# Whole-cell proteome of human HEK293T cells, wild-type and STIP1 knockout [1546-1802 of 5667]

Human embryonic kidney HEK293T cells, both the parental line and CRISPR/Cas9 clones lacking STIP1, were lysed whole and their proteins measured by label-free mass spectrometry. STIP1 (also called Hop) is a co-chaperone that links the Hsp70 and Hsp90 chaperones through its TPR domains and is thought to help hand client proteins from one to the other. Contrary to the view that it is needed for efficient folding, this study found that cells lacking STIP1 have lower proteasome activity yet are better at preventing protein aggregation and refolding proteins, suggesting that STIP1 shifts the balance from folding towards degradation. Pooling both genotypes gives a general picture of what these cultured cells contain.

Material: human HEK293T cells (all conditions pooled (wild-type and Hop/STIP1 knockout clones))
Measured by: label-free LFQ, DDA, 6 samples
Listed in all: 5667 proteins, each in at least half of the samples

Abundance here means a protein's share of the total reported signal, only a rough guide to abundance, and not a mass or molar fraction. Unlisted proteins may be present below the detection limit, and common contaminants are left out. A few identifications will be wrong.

ELP1 Elongator complex protein 1 [O95163]; 88 ppm
WDR6 tRNA (34-2'-O)-methyltransferase regulator WDR6 [Q9NNW5]; 88 ppm
WDR3 WD repeat-containing protein 3 [Q9UNX4]; 88 ppm
AP2A1 AP-2 complex subunit alpha-1 [O95782]; 88 ppm
MRPL50 Large ribosomal subunit protein mL50 [Q8N5N7]; 88 ppm
NUP188 Nucleoporin NUP188 [Q5SRE5]; 88 ppm
PUS7 Pseudouridylate synthase 7 homolog [Q96PZ0]; 88 ppm
BZW2 eIF5-mimic protein 1 [Q9Y6E2]; 87 ppm
IDE Insulin-degrading enzyme [P14735]; 87 ppm
TRIP6 Thyroid receptor-interacting protein 6 [Q15654]; 87 ppm
TSN Translin [Q15631]; 87 ppm
SNX5 Sorting nexin-5 [Q9Y5X3]; 87 ppm
PQBP1 Polyglutamine-binding protein 1 [O60828]; 87 ppm
PDXK Pyridoxal kinase [O00764]; 87 ppm
WDHD1 WD repeat and HMG-box DNA-binding protein 1 [O75717]; 87 ppm
GNAS Guanine nucleotide-binding protein G(s) subunit alpha isoforms short [P63092]; 87 ppm
CDK4 Cyclin-dependent kinase 4 [P11802]; 87 ppm
CSRP2 Cysteine and glycine-rich protein 2 [Q16527]; 87 ppm
TRIM25 E3 ubiquitin/ISG15 ligase TRIM25 [Q14258]; 87 ppm
FAM136A Protein FAM136A [Q96C01]; 86 ppm
PGM2 Phosphopentomutase [Q96G03]; 86 ppm
DDI2 Protein DDI1 homolog 2 [Q5TDH0]; 86 ppm
CSTF3 Cleavage stimulation factor subunit 3 [Q12996]; 86 ppm
PLOD2 Procollagen-lysine,2-oxoglutarate 5-dioxygenase 2 [E7ETU9]; 86 ppm
SH3GLB1 Endophilin-B1 [Q9Y371]; 86 ppm
STIM1 Stromal interaction molecule 1 [Q13586]; 86 ppm
DNAAF5 Dynein axonemal assembly factor 5 [Q86Y56]; 86 ppm
UQCRH Cytochrome b-c1 complex subunit 6, mitochondrial [P07919]; 86 ppm
MYG1 MYG1 exonuclease [Q9HB07]; 85 ppm
TNPO3 Transportin-3 [Q9Y5L0]; 85 ppm
TPP2 Tripeptidyl-peptidase 2 [P29144]; 85 ppm
DAP3 Small ribosomal subunit protein mS29 [P51398]; 85 ppm
SIN3A Paired amphipathic helix protein Sin3a [Q96ST3]; 85 ppm
AP1B1 AP-1 complex subunit beta-1 [Q10567]; 85 ppm
NOL11 Nucleolar protein 11 [Q9H8H0]; 85 ppm
KDM1A Lysine-specific histone demethylase 1A [O60341]; 85 ppm
LRPAP1 Alpha-2-macroglobulin receptor-associated protein [P30533]; 85 ppm
COA6 Cytochrome c oxidase assembly factor 6 homolog [Q5JTJ3]; 85 ppm
FLII Protein flightless-1 homolog [Q13045]; 85 ppm
SEPHS1 Selenide, water dikinase 1 [P49903]; 85 ppm
PFKP ATP-dependent 6-phosphofructokinase, platelet type [Q01813]; 85 ppm
NPLOC4 Nuclear protein localization protein 4 homolog [Q8TAT6]; 85 ppm
SUZ12 Polycomb protein SUZ12 [Q15022]; 84 ppm
PDCD4 Programmed cell death protein 4 [Q53EL6]; 84 ppm
NGDN Neuroguidin [Q8NEJ9]; 84 ppm
OSBP Oxysterol-binding protein 1 [P22059]; 84 ppm
NDUFS6 NADH dehydrogenase [ubiquinone] iron-sulfur protein 6, mitochondrial [O75380]; 84 ppm
ILVBL 2-hydroxyacyl-CoA lyase 2 [A1L0T0]; 84 ppm
AKAP8 A-kinase anchor protein 8 [O43823]; 84 ppm
PKN2 Serine/threonine-protein kinase N2 [Q16513]; 84 ppm
PPP1R12A Protein phosphatase 1 regulatory subunit 12A [O14974]; 84 ppm
RBM17 Splicing factor 45 [Q96I25]; 83 ppm
HNRNPLL Heterogeneous nuclear ribonucleoprotein L-like [Q8WVV9]; 83 ppm
TXLNG Gamma-taxilin [Q9NUQ3]; 83 ppm
ZC3H18 Zinc finger CCCH domain-containing protein 18 [Q86VM9]; 83 ppm
ADK Adenosine kinase [P55263]; 83 ppm
STX12 Syntaxin-12 [Q86Y82]; 83 ppm
PFKM ATP-dependent 6-phosphofructokinase, muscle type [P08237]; 83 ppm
SEC23IP SEC23-interacting protein [Q9Y6Y8]; 83 ppm
VPS4A Vacuolar protein sorting-associated protein 4A [Q9UN37]; 83 ppm
DPYSL3 Dihydropyrimidinase-related protein 3 [Q14195]; 83 ppm, detected in 5 of 6
MRPL49 Large ribosomal subunit protein mL49 [Q13405]; 83 ppm
CUTA Protein CutA [O60888]; 83 ppm
MOV10 Helicase MOV-10 [Q9HCE1]; 82 ppm
GTPBP1 GTP-binding protein 1 [O00178]; 82 ppm
RFC5 Replication factor C subunit 5 [P40937]; 82 ppm
NFXL1 NF-X1-type zinc finger protein NFXL1 [Q6ZNB6]; 82 ppm
BPTF Nucleosome-remodeling factor subunit BPTF [Q12830]; 82 ppm
PPP1R10 Serine/threonine-protein phosphatase 1 regulatory subunit 10 [Q96QC0]; 82 ppm
ZNF629 Zinc finger protein 629 [Q9UEG4]; 82 ppm
P4HA1 Prolyl 4-hydroxylase subunit alpha-1 [P13674]; 82 ppm
LGMN Legumain [Q99538]; 82 ppm
GORASP2 Golgi reassembly-stacking protein 2 [Q9H8Y8]; 82 ppm
NCLN BOS complex subunit NCLN [Q969V3]; 82 ppm
CAMK2D Calcium/calmodulin-dependent protein kinase type II subunit delta [Q13557]; 82 ppm
MYL1/MYL3 Myosin light chain 1/3, skeletal muscle isoform [P05976]; 82 ppm
PLIN2 Perilipin-2 [Q99541]; 82 ppm
UBQLN4 Ubiquilin-4 [Q9NRR5]; 82 ppm
COPS7B COP9 signalosome complex subunit 7b [Q9H9Q2]; 82 ppm
MYO1C Unconventional myosin-Ic [O00159]; 82 ppm
HBS1L HBS1-like protein [Q9Y450]; 82 ppm
CHMP5 Charged multivesicular body protein 5 [Q9NZZ3]; 82 ppm
ACOT7 Cytosolic acyl coenzyme A thioester hydrolase [O00154]; 82 ppm
EHD1 EH domain-containing protein 1 [Q9H4M9]; 82 ppm
EXOSC4 Exosome complex component RRP41 [Q9NPD3]; 82 ppm
DDX10 Probable ATP-dependent RNA helicase DDX10 [Q13206]; 82 ppm
DBT Lipoamide acyltransferase component of branched-chain alpha-keto acid dehydrogenase complex, mitochondrial [P11182]; 82 ppm
UNC45A Protein unc-45 homolog A [Q9H3U1]; 81 ppm
CSTF1 Cleavage stimulation factor subunit 1 [Q05048]; 81 ppm
MRPL44 Large ribosomal subunit protein mL44 [Q9H9J2]; 81 ppm
PDLIM5 PDZ and LIM domain protein 5 [Q96HC4]; 81 ppm
FLOT2 Flotillin-2 [Q14254]; 81 ppm
POLE3 DNA polymerase epsilon subunit 3 [Q9NRF9]; 81 ppm
FMR1 Fragile X messenger ribonucleoprotein 1 [A8MQB8]; 81 ppm
CHAF1A Chromatin assembly factor 1 subunit A [Q13111]; 81 ppm
SEC24C Protein transport protein Sec24C [P53992]; 81 ppm
PGP Glycerol-3-phosphate phosphatase [A6NDG6]; 81 ppm
TBC1D4 TBC1 domain family member 4 [O60343]; 81 ppm
MGST3 Glutathione S-transferase 3, mitochondrial [O14880]; 81 ppm
LARP4 La-related protein 4 [Q71RC2]; 80 ppm
COPS6 COP9 signalosome complex subunit 6 [Q7L5N1]; 80 ppm
AP1G1 AP-1 complex subunit gamma-1 [O43747]; 80 ppm
TES Testin [Q9UGI8]; 80 ppm
PPP2R2A Serine/threonine-protein phosphatase 2A 55 kDa regulatory subunit B alpha isoform [P63151]; 80 ppm
BASP1 Brain acid soluble protein 1 [P80723]; 80 ppm
MRPL41 Large ribosomal subunit protein mL41 [Q8IXM3]; 80 ppm
ATXN2 Ataxin-2 [Q99700]; 80 ppm
RNF40 E3 ubiquitin-protein ligase BRE1B [O75150]; 80 ppm
DOCK7 Dedicator of cytokinesis protein 7 [Q96N67]; 79 ppm
GLDC Glycine dehydrogenase (decarboxylating), mitochondrial [P23378]; 79 ppm
MAPRE2 Microtubule-associated protein RP/EB family member 2 [Q15555]; 79 ppm
FAHD2A Oxaloacetate tautomerase FAHD2A, mitochondrial [Q96GK7]; 79 ppm
PTK7 Inactive tyrosine-protein kinase 7 [Q13308]; 79 ppm
PUM1 Pumilio homolog 1 [Q14671]; 79 ppm
ATL2 Atlastin-2 [Q8NHH9]; 79 ppm
GNAI3 Guanine nucleotide-binding protein G(i) subunit alpha-3 [P08754]; 79 ppm
PYCR3 Pyrroline-5-carboxylate reductase 3 [Q53H96]; 79 ppm
TBRG4 FAST kinase domain-containing protein 4 [Q969Z0]; 79 ppm
ESYT2 Extended synaptotagmin-2 [A0FGR8]; 79 ppm
SNRPG/SNRPGP15 Small nuclear ribonucleoprotein G [P62308]; 78 ppm
COX17 Cytochrome c oxidase copper chaperone [Q14061]; 78 ppm
NCKAP1 Nck-associated protein 1 [Q9Y2A7]; 78 ppm
PRIM2 DNA primase large subunit [P49643]; 78 ppm
NIPSNAP2 Protein NipSnap homolog 2 [O75323]; 78 ppm
UROD Uroporphyrinogen decarboxylase [P06132]; 78 ppm
CD59 CD59 glycoprotein [P13987]; 78 ppm
ALDH6A1 Methylmalonate-semialdehyde/malonate-semialdehyde dehydrogenase [acylating], mitochondrial [Q02252]; 78 ppm
SF3B4 Splicing factor 3B subunit 4 [Q15427]; 78 ppm
UBA3 NEDD8-activating enzyme E1 catalytic subunit [Q8TBC4]; 77 ppm
EIF3M Eukaryotic translation initiation factor 3 subunit M [Q7L2H7]; 77 ppm
PTRHD1 Putative peptidyl-tRNA hydrolase PTRHD1 [Q6GMV3]; 77 ppm
GSTM3 Glutathione S-transferase Mu 3 [P21266]; 77 ppm
NDUFA7 NADH dehydrogenase [ubiquinone] 1 alpha subcomplex subunit 7 [O95182]; 77 ppm
ILKAP Integrin-linked kinase-associated serine/threonine phosphatase 2C [Q9H0C8]; 77 ppm
PRP4K Serine/threonine-protein kinase PRP4 homolog [Q13523]; 77 ppm
PEPD Xaa-Pro dipeptidase [P12955]; 77 ppm
DIABLO Diablo IAP-binding mitochondrial protein [Q9NR28]; 77 ppm
PLAA Phospholipase A-2-activating protein [Q9Y263]; 77 ppm
CELF1 CUG triplet repeat, RNA binding protein 1, isoform CRA_c [G5EA30]; 76 ppm
PPAN Suppressor of SWI4 1 homolog [Q9NQ55]; 76 ppm
MRPS16 Small ribosomal subunit protein bS16m [Q9Y3D3]; 76 ppm
FECH Ferrochelatase, mitochondrial [P22830]; 76 ppm
LACTB2 Endoribonuclease LACTB2 [Q53H82]; 76 ppm
NHERF1 Na(+)/H(+) exchange regulatory cofactor NHE-RF1 [O14745]; 76 ppm
SH3BGRL Adapter SH3BGRL [O75368]; 76 ppm
ACOT1/ACOT2 Acyl-coenzyme A thioesterase 1 [Q86TX2]; 76 ppm
SMAP Small acidic protein [O00193]; 76 ppm
HDDC2 5'-deoxynucleotidase HDDC2 [Q7Z4H3]; 76 ppm
ZNF24 Zinc finger protein 24 [P17028]; 76 ppm
CPSF1 Cleavage and polyadenylation specificity factor subunit 1 [Q10570]; 76 ppm
ARPC4 Actin-related protein 2/3 complex subunit 4 [P59998]; 76 ppm
PTPN1 Tyrosine-protein phosphatase non-receptor type 1 [P18031]; 75 ppm
IDI1 Isopentenyl-diphosphate Delta-isomerase 1 [Q13907]; 75 ppm
PALS2 Protein PALS2 [Q9NZW5]; 75 ppm
SYNE2 Nesprin-2 [Q8WXH0]; 75 ppm
ZC3H4 Zinc finger CCCH domain-containing protein 4 [Q9UPT8]; 75 ppm
KIF2A Kinesin-like protein KIF2A [O00139]; 75 ppm
POLR1D DNA-directed RNA polymerases I and III subunit RPAC2 [P0DPB6]; 75 ppm
COPS8 COP9 signalosome complex subunit 8 [Q99627]; 75 ppm
RPL36A Large ribosomal subunit protein eL42 [P83881]; 75 ppm
LARP4B La-related protein 4B [Q92615]; 75 ppm
DCAF13 DDB1- and CUL4-associated factor 13 [Q9NV06]; 75 ppm
NOP53 Ribosome biogenesis protein NOP53 [Q9NZM5]; 75 ppm
ADI1 Acireductone dioxygenase [Q9BV57]; 75 ppm
GLYR1 Cytokine-like nuclear factor N-PAC [Q49A26]; 75 ppm
NDC1 Nucleoporin NDC1 [Q9BTX1]; 75 ppm
SMARCD1 SWI/SNF-related matrix-associated actin-dependent regulator of chromatin subfamily D member 1 [Q96GM5]; 74 ppm
PRIM1 DNA primase small subunit [P49642]; 74 ppm
WTAP Pre-mRNA-splicing regulator WTAP [Q15007]; 74 ppm
TSR1 Pre-rRNA-processing protein TSR1 homolog [Q2NL82]; 74 ppm
EXOSC6 Exosome complex component MTR3 [Q5RKV6]; 74 ppm
PTCD1 Pentatricopeptide repeat-containing protein 1, mitochondrial [O75127]; 74 ppm
LIN7C Protein lin-7 homolog C [Q9NUP9]; 74 ppm
MGME1 Mitochondrial genome maintenance exonuclease 1 [Q9BQP7]; 74 ppm
HSPB1 Heat shock protein beta-1 [P04792]; 74 ppm
SYNJ2BP Synaptojanin-2-binding protein [P57105]; 74 ppm
PPP1R7 Protein phosphatase 1 regulatory subunit 7 [Q15435]; 74 ppm
GTF3C4 General transcription factor 3C polypeptide 4 [Q9UKN8]; 74 ppm
GTF3C5 General transcription factor 3C polypeptide 5 [Q9Y5Q8]; 74 ppm
FANCI Fanconi anemia group I protein [Q9NVI1]; 74 ppm
FAHD1 Oxaloacetate tautomerase FAHD1, mitochondrial [Q6P587]; 73 ppm
SMCHD1 Structural maintenance of chromosomes flexible hinge domain-containing protein 1 [A6NHR9]; 73 ppm
CHD1 Chromodomain-helicase-DNA-binding protein 1 [O14646]; 73 ppm
SART3 Spliceosome associated factor 3, U4/U6 recycling protein [Q15020]; 73 ppm
SURF6 Surfeit locus protein 6 [O75683]; 73 ppm
ACADSB Short/branched chain specific acyl-CoA dehydrogenase, mitochondrial [P45954]; 73 ppm
MTARC1 Mitochondrial amidoxime-reducing component 1 [Q5VT66]; 73 ppm
RBM19 Probable RNA-binding protein 19 [Q9Y4C8]; 73 ppm
ATP6V1G1 V-type proton ATPase subunit G 1 [O75348]; 73 ppm
RRP9 U3 small nucleolar RNA-interacting protein 2 [O43818]; 72 ppm
RCL1 RNA 3'-terminal phosphate cyclase-like protein [Q9Y2P8]; 72 ppm
CNDP2 Cytosolic non-specific dipeptidase [Q96KP4]; 72 ppm
MPP1 55 kDa erythrocyte membrane protein [Q00013]; 72 ppm
CYRIB CYFIP-related Rac1 interactor B [Q9NUQ9]; 72 ppm
CPD Carboxypeptidase D [O75976]; 72 ppm
ZNF281 Zinc finger protein 281 [Q9Y2X9]; 72 ppm
RNF20 E3 ubiquitin-protein ligase BRE1A [Q5VTR2]; 72 ppm
NDUFAF4 NADH dehydrogenase [ubiquinone] 1 alpha subcomplex assembly factor 4 [Q9P032]; 72 ppm
UTP3 Something about silencing protein 10 [Q9NQZ2]; 72 ppm
PDXDC1 Pyridoxal-dependent decarboxylase domain-containing protein 1 [Q6P996]; 72 ppm
MYO1B Unconventional myosin-Ib [O43795]; 72 ppm
WDR33 pre-mRNA 3' end processing protein WDR33 [Q9C0J8]; 72 ppm
NUCKS1 Nuclear ubiquitous casein and cyclin-dependent kinase substrate 1 [Q9H1E3]; 72 ppm
NPC2 NPC intracellular cholesterol transporter 2 [P61916]; 71 ppm
CDC27 Cell division cycle protein 27 homolog [P30260]; 71 ppm
NOL7 U3 small nucleolar RNA-associated protein NOL7 [Q9UMY1]; 71 ppm
MRPL11 Large ribosomal subunit protein uL11m [Q9Y3B7]; 71 ppm
PACSIN2 Protein kinase C and casein kinase substrate in neurons protein 2 [Q9UNF0]; 71 ppm
ARL3 ADP-ribosylation factor-like protein 3 [P36405]; 71 ppm
CPNE1 Copine-1 [Q99829]; 71 ppm
MRPL9 Large ribosomal subunit protein bL9m [Q9BYD2]; 71 ppm
NUP35 Nucleoporin NUP35 [Q8NFH5]; 71 ppm
MRPL10 Large ribosomal subunit protein uL10m [Q7Z7H8]; 71 ppm
GPKOW G-patch domain and KOW motifs-containing protein [Q92917]; 71 ppm
EXOSC7 Exosome complex component RRP42 [Q15024]; 71 ppm
NUFIP2 FMR1-interacting protein NUFIP2 [Q7Z417]; 71 ppm
KIF4A Chromosome-associated kinesin KIF4A [O95239]; 71 ppm
CYB5A Cytochrome b5 [P00167]; 71 ppm
DYNLRB1/DYNLRB2 Dynein light chain roadblock-type 1 [Q9NP97]; 70 ppm
POLA1 DNA polymerase alpha catalytic subunit [P09884]; 70 ppm
BCOR BCL-6 corepressor [Q6W2J9]; 70 ppm
ETFDH Electron transfer flavoprotein-ubiquinone oxidoreductase, mitochondrial [Q16134]; 70 ppm
DHCR24 Delta(24)-sterol reductase [Q15392]; 70 ppm
SACM1L Phosphatidylinositol-3-phosphatase SAC1 [Q9NTJ5]; 70 ppm
SNX6 Sorting nexin-6 [Q9UNH7]; 70 ppm
CKAP2 Cytoskeleton-associated protein 2 [Q8WWK9]; 70 ppm
CAST Calpastatin [E9PCH5]; 70 ppm
SLC7A5 Large neutral amino acids transporter small subunit 1 [Q01650]; 70 ppm
STX4 Syntaxin-4 [Q12846]; 70 ppm
MBD3 Methyl-CpG-binding domain protein 3 [O95983]; 70 ppm
TWF2 Twinfilin-2 [Q6IBS0]; 70 ppm
SMARCA1 SWI/SNF-related matrix-associated actin-dependent regulator of chromatin subfamily A member 1 [P28370]; 70 ppm
ZMPSTE24 CAAX prenyl protease 1 homolog [O75844]; 70 ppm
DHFR Dihydrofolate reductase [P00374]; 70 ppm
AASS Alpha-aminoadipic semialdehyde synthase, mitochondrial [Q9UDR5]; 69 ppm
ARHGEF2 Rho guanine nucleotide exchange factor 2 [Q92974]; 69 ppm
ARPC2 Actin-related protein 2/3 complex subunit 2 [O15144]; 69 ppm
BAG3 BAG family molecular chaperone regulator 3 [O95817]; 69 ppm
UBAP2 Ubiquitin-associated protein 2 [Q5T6F2]; 69 ppm
SBDS Ribosome maturation protein SBDS [Q9Y3A5]; 69 ppm
CUL3 Cullin-3 [Q13618]; 69 ppm
CORO1B Coronin-1B [Q9BR76]; 69 ppm
POLR2J/POLR2J3/POLR2J2 DNA-directed RNA polymerase II subunit RPB11-a [P52435]; 68 ppm
DCP1A mRNA-decapping enzyme 1A [Q9NPI6]; 68 ppm
ARID2 AT-rich interactive domain-containing protein 2 [Q68CP9]; 68 ppm
SERPINB6 Serpin B6 [P35237]; 68 ppm
RPL35A Large ribosomal subunit protein eL33 [P18077]; 68 ppm
CARHSP1 Calcium-regulated heat-stable protein 1 [Q9Y2V2]; 68 ppm
POM121C Nuclear envelope pore membrane protein POM 121C [A8CG34]; 68 ppm
RRP8 Ribosomal RNA-processing protein 8 [O43159]; 68 ppm
WIZ WIZ zinc finger [M0QXA7]; 68 ppm
PPP1R14B Protein phosphatase 1 regulatory subunit 14B [Q96C90]; 68 ppm
ACBD3 Golgi resident protein GCP60 [Q9H3P7]; 68 ppm
SCAF11 Protein SCAF11 [Q99590]; 68 ppm
MRPL45 Large ribosomal subunit protein mL45 [Q9BRJ2]; 67 ppm
TRMT1L tRNA (guanine(27)-N(2))-dimethyltransferase [Q7Z2T5]; 67 ppm
MRRF Ribosome-recycling factor, mitochondrial [Q96E11]; 67 ppm